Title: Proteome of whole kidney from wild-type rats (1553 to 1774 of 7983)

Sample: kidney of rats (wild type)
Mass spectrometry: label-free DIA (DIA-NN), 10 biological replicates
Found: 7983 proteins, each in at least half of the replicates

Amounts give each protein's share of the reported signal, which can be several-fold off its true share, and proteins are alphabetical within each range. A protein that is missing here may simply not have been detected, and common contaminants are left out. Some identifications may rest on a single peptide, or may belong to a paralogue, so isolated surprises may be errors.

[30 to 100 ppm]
Symbol	Protein name
A0A0G2K290	
Abca3	Phospholipid-transporting ATPase ABCA3
Abcb1a	P-type phospholipid transporter
Abce1	ATP binding cassette subfamily E member 1
Acsm1	medium-chain acyl-CoA ligase
Adam10	Disintegrin and metalloproteinase domain-containing protein 10
Agrn	Agrin
Ahcyl2	Adenosylhomocysteinase-like 2
Akr1d1	Aldo-keto reductase family 1 member D1
Ap1m1	AP-1 complex subunit mu-1
Apex1	DNA repair nuclease/redox regulator APEX1
Apoc1	Apolipoprotein C-I
Apom	Apolipoprotein M
Arf6	ADP-ribosylation factor 6
Arhgap1	Rho GTPase activating protein 1
Atad3a	ATPase family AAA domain-containing protein 3A
Bcl2l13	Bcl2-like 13
Bgn	Biglycan
Bri3bp	Bri3 binding protein
Bzw1	eIF5-mimic protein 2
C1h11orf58	Small acidic protein
Cacybp	Calcyclin-binding protein
Ccdc25	Coiled-coil domain-containing protein 25
Ccdc93	Coiled-coil domain-containing protein 93
Cd48	CD48 antigen
Chmp5	Charged multivesicular body protein 5
Chp1	Calcineurin B homologous protein 1
Ckap4	Cytoskeleton-associated protein 4
Clpp	ATP-dependent Clp protease proteolytic subunit
Clpx	ATP-dependent clpX-like chaperone, mitochondrial
Clu	Clusterin
Commd2	COMM domain containing 2
Cops4	COP9 signalosome complex subunit 4
Cops5	COP9 signalosome complex subunit 5
Cops6	COP9 signalosome complex subunit 6
Coro1c	Coronin
Cox15	Cytochrome c oxidase assembly homolog COX15
Crk	Adapter molecule crk
Cse1l	Exportin-2
Cybc1	Cytochrome b-245 chaperone 1
Cyfip1	Cytoplasmic FMR1-interacting protein
Cys1	Cystin 1
Czib	CXXC motif containing zinc binding protein
D2hgdh	D-2-hydroxyglutarate dehydrogenase, mitochondrial
Dera	deoxyribose-phosphate aldolase
Dnm2	Dynamin-2
Dpm1	Dolichol-phosphate mannosyltransferase subunit 1
Eif2s2	
Eif3e	Eukaryotic translation initiation factor 3 subunit E
Eif3m	Eukaryotic translation initiation factor 3 subunit M
Eif4a3	Eukaryotic initiation factor 4A-III
Eif4g1	Eukaryotic translation initiation factor 4 gamma 1
Emb	Embigin
Emc8	ER membrane protein complex subunit 8
Emcn	Endomucin
Eml2	Echinoderm microtubule-associated protein-like 2
Epb41l1	Band 4.1-like protein 1
Epcam	Epithelial cell adhesion molecule
Ermp1	Endoplasmic reticulum metallopeptidase 1
Espn	Espin
F1M4I1	
Fam136a	Protein FAM136A
Farsa	Phenylalanine--tRNA ligase alpha subunit
Fbh1	F-box DNA helicase 1
Fbxo6	F-box only protein 6
Fhod1	Formin homology 2 domain containing 1
Fkbp4	Peptidyl-prolyl cis-trans isomerase FKBP4
Flot1	Flotillin-1
G6pdx	Glucose-6-phosphate 1-dehydrogenase
Gbe1	1,4-alpha-glucan branching enzyme
Glg1	Golgi apparatus protein 1
Gmppb	
Gnai1	Guanine nucleotide-binding protein G(i) subunit alpha-1
Gnmt	Glycine N-methyltransferase
Gpd2	Glycerol-3-phosphate dehydrogenase, mitochondrial
Gps1	G protein pathway suppressor 1
Gsta6	Glutathione S-transferase A6
Hars1	Histidine--tRNA ligase, cytoplasmic
Hdgfl3	Hepatoma-derived growth factor-related protein 3
Hgs	Hepatocyte growth factor-regulated tyrosine kinase substrate
Hmga1	High mobility group protein HMG-I/HMG-Y
Hmgb2	High mobility group protein B2
Hmgn2	Non-histone chromosomal protein HMG-17
Hmgn5	High mobility group nucleosome-binding domain-containing protein 5
Hsbp1	Heat shock factor-binding protein 1
Hsph1	Heat shock protein 105 kDa
Htra2	Serine protease HTRA2, mitochondrial
Itga6	Integrin subunit alpha 6
Itpr2	Inositol 1,4,5-trisphosphate-gated calcium channel ITPR2
Kars1	Lysine--tRNA ligase
Lgals3	Galectin-3
Lima1	LIM domain and actin-binding protein 1
Lims2	LIM and senescent cell antigen-like-containing domain protein
Lmo7	LIM domain 7
LOC681355	
Lrba	Lipopolysaccharide-responsive and beige-like anchor protein
Lyrm4	LYR motif containing 4
Lztfl1	Leucine zipper transcription factor-like protein 1
M6pr	Cation-dependent mannose-6-phosphate receptor
Mapk3	Mitogen-activated protein kinase 3
Mavs	Mitochondrial antiviral-signaling protein
Mdn1	Midasin
Mecr	Enoyl-[acyl-carrier-protein] reductase, mitochondrial
Misp3	MISP family member 3
Mogs	Mannosyl-oligosaccharide glucosidase
Mrps34	SplA/ryanodine receptor domain and SOCS box containing 3
Msrb2	Methionine-R-sulfoxide reductase B2, mitochondrial
Mtfp1	
Mtx1	Metaxin-1
Mug1	Murinoglobulin-1
Myef2	Myelin expression factor 2
Myh14	Myosin heavy chain 14
Myo1b	Unconventional myosin-Ib
Nap1l4	Nucleosome assembly protein 1-like 4
Ndufaf4	NADH dehydrogenase [ubiquinone] 1 alpha subcomplex assembly factor 4
Ndufaf7	Protein arginine methyltransferase NDUFAF7, mitochondrial
Nfkb1	Nuclear factor NF-kappa-B p105 subunit
Nfu1	NFU1 iron-sulfur cluster scaffold homolog, mitochondrial
Niban2	Protein Niban 2
Nme1	Nucleoside diphosphate kinase A
Nos1ap	Carboxyl-terminal PDZ ligand of neuronal nitric oxide synthase protein
Npnt	Nephronectin
Nucks1	Nuclear ubiquitous casein and cyclin-dependent kinase substrate 1
Nudt5	ADP-sugar pyrophosphatase
Numa1	Nuclear mitotic apparatus protein 1
Nup93	Nuclear pore complex protein Nup93
Ociad2	OCIA domain containing 2
Oxsm	3-oxoacyl-[acyl-carrier-protein] synthase, mitochondrial
P2rx2	P2X purinoceptor 2
P81828	Urinary protein 2
Pafah1b1	Platelet-activating factor acetylhydrolase IB subunit alpha
Papss1	Bifunctional 3'-phosphoadenosine 5'-phosphosulfate synthase 1
Pcmt1	Protein-L-isoaspartate(D-aspartate) O-methyltransferase
Pdia4	Protein disulfide-isomerase A4
Pfdn1	Prefoldin subunit 1
Pfkp	ATP-dependent 6-phosphofructokinase, platelet type
Pgrmc2	Membrane-associated progesterone receptor component 2
Pip4k2c	Phosphatidylinositol 5-phosphate 4-kinase type-2 gamma
Plcg1	1-phosphatidylinositol 4,5-bisphosphate phosphodiesterase gamma-1
Plscr2	
Pnpo	Pyridoxine-5'-phosphate oxidase
Pon2	Serum paraoxonase/arylesterase 2
Ppcs	Phosphopantothenate--cysteine ligase
Ppl	Periplakin
Ppp1r12a	Protein phosphatase 1 regulatory subunit 12A
Ppp2r1b	Serine/threonine-protein phosphatase 2A 65 kDa regulatory subunit A beta isoform
Ppp6c	Serine/threonine-protein phosphatase 6 catalytic subunit
Preb	Prolactin regulatory element-binding protein
Prkar1a	cAMP-dependent protein kinase type I-alpha regulatory subunit
Prodh	Proline dehydrogenase
Prom1	Prominin 1
Prps1	Ribose-phosphate pyrophosphokinase 1
Psmd12	26S proteasome non-ATPase regulatory subunit 12
Psmd14	
Ptbp3	Polypyrimidine tract-binding protein 3
Ptch1	Patched 1
Ptgr1	Prostaglandin reductase 1
Ptpa	Serine/threonine-protein phosphatase 2A activator
Rab6a	Ras-related protein Rab-6A
Rai14	Ankycorbin
Rapgef3	Rap guanine nucleotide exchange factor 3
Rars1	Arginine--tRNA ligase, cytoplasmic
Rbbp7	Histone-binding protein RBBP7
Rbks	Ribokinase
Rbm3	RNA-binding protein 3
Rbm47	RNA-binding protein 47
Rcn2	Reticulocalbin-2
Recql5	ATP-dependent DNA helicase Q5
Rhbg	Ammonium transporter Rh type B
Rhot1	Mitochondrial Rho GTPase
Rnase4	Ribonuclease 4
Rnaset2	Ribonuclease T2
Rpl36	Large ribosomal subunit protein eL36
RT1-A1	
Rufy3	RUN and FYVE domain containing 3
Sae1	SUMO-activating enzyme subunit 1
Scamp2	Secretory carrier-associated membrane protein
Septin11	Septin-11
Septin9	Septin-9
Serpina3l	Serine protease inhibitor A3L
Serpina4	Serpin family A member 4
Sf3b1	Splicing factor 3B subunit 1
Sfxn3	Sideroflexin-3
Sgta	Small glutamine-rich tetratricopeptide repeat-containing protein alpha
Slc25a12	Electrogenic aspartate/glutamate antiporter SLC25A12, mitochondrial
Slc25a15	Mitochondrial ornithine transporter 1
Slc25a45	Solute carrier family 25 member 45
Slc26a1	Sulfate anion transporter 1
Slc2a2	Solute carrier family 2, facilitated glucose transporter member 2
Slc5a10	Sodium/mannose cotransporter SLC5A10
Slc5a8	Sodium-coupled monocarboxylate transporter 1
Slc7a7	Y+L amino acid transporter 1
Snrnp70	
Snx9	
Srp54	Signal recognition particle subunit SRP54
Stmn1	Stathmin
Stx7	Syntaxin-7
Stxbp2	Syntaxin-binding protein 2
Synj2bp	Synaptojanin-2-binding protein
Tanc1	Protein TANC2
Tbc1d10a	TBC1 domain family, member 10a
Tfam	Transcription factor A, mitochondrial
Tmem126a	Transmembrane protein 126A
Tmem70	Transmembrane protein 70
Tnfaip8	Tumor necrosis factor alpha-induced protein 8
Tor1aip1	Torsin-1A-interacting protein 1
Tpd52	Tumor protein D52
Tpp1	Tripeptidyl-peptidase 1
Trappc12	Trafficking protein particle complex subunit 12
Txn2	Thioredoxin, mitochondrial
Txnrd2	
Uap1l1	UDP-N-acetylhexosamine pyrophosphorylase-like protein 1
Ube2i	SUMO-conjugating enzyme UBC9
Umps	
Upf1	Regulator of nonsense transcripts 1
Urod	Uroporphyrinogen decarboxylase
Uros	Uroporphyrinogen III synthase
Vbp1	
Vps26b	VPS26 retromer complex component B
Vps4b	vesicle-fusing ATPase
Wapl	Wings apart-like protein homolog
Yipf6	Protein YIPF6